== Toxoplasma gondii TGGT1_217600 (calcium-dependent protein kinase CDPK9) ==

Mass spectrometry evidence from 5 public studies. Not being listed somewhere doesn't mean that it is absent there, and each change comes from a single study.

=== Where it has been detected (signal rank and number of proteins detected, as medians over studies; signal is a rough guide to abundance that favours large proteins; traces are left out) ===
- tachyzoites; no. 1200 of 4400 (3 studies, 740 to 1400)
- cultured cells; no. 1100 of 2600 (1 study)

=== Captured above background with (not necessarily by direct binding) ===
- MyoL-Ty pull-down vs control pull-down — anti-Ty immunoprecipitations from soluble lysate of Toxoplasma gondii tachyzoites — 2.6x (n=3)